## Homo sapiens PRDM15 (PR domain zinc finger protein 15) [P57071]

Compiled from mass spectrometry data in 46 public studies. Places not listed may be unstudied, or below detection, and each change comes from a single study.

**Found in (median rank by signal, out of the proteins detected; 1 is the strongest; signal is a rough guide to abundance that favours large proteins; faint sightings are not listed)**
• OCI-Ly1 cells [no. 2700 of 7900 (1 study)]
• blastocyst [no. 2800 of 5800 (1 study)]
• germinal vesicle oocytes [no. 3000 of 6000 (1 study)]
• D283 Med cells [no. 4000 of 9600 (1 study)]
• T-ALL cells [no. 3700 of 7500 (1 study)]
• HEK293T cells [no. 3800 of 7800 (3 studies, 2900 to 6700)]
• 2-cell embryo [no. 3500 of 6100 (1 study)]
• SH-SY5Y cells [no. 4600 of 9400 (3 studies, 4300 to 6600)]
• Flp-In T-REx 293 cells [no. 4400 of 8300 (1 study)]
• MCF7 and T47D cells [no. 4400 of 7400 (1 study)]
• HEK293 Flp-In cells [no. 4800 of 8400 (1 study)]
• NALM-6 cells [no. 4900 of 8100 (1 study)]
• K562 cells [no. 4700 of 7600 (2 studies, 4100 to 5400)]
• PSN1 cells [no. 5200 of 8900 (1 study)]
• KBM-7 cells [no. 4800 of 7500 (1 study)]
• HCT116 cells [no. 5800 of 11000 (1 study)]
• A549 cells (Homo sapiens with Influenza A virus) [no. 5400 of 8600 (1 study)]
• MCF7 cells [no. 5500 of 8600 (3 studies, 4900 to 5700)]
• MDA-MB-468 cells [no. 6200 of 11000 (1 study)]
• LS180 cells [no. 6400 of 11000 (1 study)]
• Merkel cell carcinoma xenograft tumor (Homo sapiens with Mus musculus) [no. 6400 of 11000 (1 study)]
• HEK293 cells [no. 5800 of 8700 (1 study)]
• KCNR cells [no. 6000 of 8700 (1 study)]
• MAST109 cells [no. 6100 of 8700 (1 study)]

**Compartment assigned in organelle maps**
• nucleus [NCI-H1568 cells, NCI-H1975 cells, NCI-H2009 cells, NCI-H727 cells, HEK293 cells]
• high-density nucleosol, including ribosome [HCC827 cells, NCI-H322 cells, U251 cells]

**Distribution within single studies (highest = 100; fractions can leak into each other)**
• fractions of neural stem cells: nucleus 100, whole 48, cytosol 40
• fractions of HEK293T cells: microsomes 100, whole 86, REEP5-positive ER membrane vesicles 45

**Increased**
• CB039 (24 h) vs DMSO, in human HCT-116 colon cancer cells: 1.9× (n=4)
• auxin-induced UPF1 depletion (6 h) vs DMSO, in human HCT116 cells with auxin-inducible degron-tagged UPF1: 1.6× (n=4)
• auxin-induced UPF1 depletion (24 h) vs DMSO, in human HCT116 cells with auxin-inducible degron-tagged UPF1: 1.5× (n=4)
• NCGC-6782 (1 µM, 24 h) vs DMSO, in human HT-1080 cells: 1.8× (n=4)
• day 6 vs day 0 of neuronal differentiation, in H9 human embryonic stem cells differentiating into induced neurons by NGN2 induction: 1.4× (n=2)
• large cell neuroendocrine carcinoma vs adenocarcinoma, in early-stage non-small cell lung cancer tumours: 1.4× (n=10)
• E14 (1 µM, 18 h) vs DMSO, in human MM.1S multiple myeloma cells: 1.6× (n=4)
• MPP8 knockout vs non-targeting control, in human SK-N-BE2 neuroblastoma cells expressing Cas9: quantified only in MPP8 knockout (n=3)

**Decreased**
• PHD2 and GSTP1 double knockout vs control, in human HT29 colorectal cancer cells: 1.6× (n=3)
• serum starvation (0.01% FBS, 1 day) vs complete medium, in proliferative early-passage human IMR90 lung fibroblasts: 1.7× (n=3)
• induced hepatocytes vs iPSCs, both control, in induced hepatocytes differentiated from human iPSCs in culture vs human induced pluripotent stem cells: quantified only in iPSC control (n=5)
• palbociclib (7 days) vs DMSO, in serum-containing medium, in human MDA-MB-231 breast cancer cells: 2× (n=2)
• palbociclib (7 days) vs DMSO, serum-free medium for the last 24 h, in human MDA-MB-231 breast cancer cells: 1.7× (n=3)
• MVA infection (12 h) vs mock-infected (12 h), in PMA-differentiated human THP-1 macrophages: 1.6× (n=2)
• MVA infection with cytosine arabinoside (12 h) vs mock-infected (12 h), in PMA-differentiated human THP-1 macrophages: 1.6× (n=2)
• temozolomide for 6 days vs untreated, in human U251 glioblastoma cells under continuous temozolomide treatment: quantified only in Day 0 (n=5)

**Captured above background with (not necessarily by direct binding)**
• IQGAP3 promoter region 2 DNA pull-down vs control pull-down, in biotinylated DNA pull-downs from nuclear extracts of human glioblastoma stem cells: quantified only in promoter region 2 (n=2)
• His6-Max pull-down vs His6-GFP control pull-down, in His6-tagged bait pull-downs on m-IMAC columns from human MCF-7 cell lysate: 3.5× (n=3, technical repeats)

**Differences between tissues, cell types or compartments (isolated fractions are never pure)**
• nucleus vs whole cell input, in human neural stem cells: 2.1× higher (n=4)
• nucleus vs cytosol, in human neural stem cells: 2.5× higher (n=4)

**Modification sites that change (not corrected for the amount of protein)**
• T713 phosphorylation (P57071): 30 min anti-IgM stimulation vs unstimulated, both with DMSO solvent, in human BL-2 Burkitt lymphoma cells: 6.8× lower (n=2)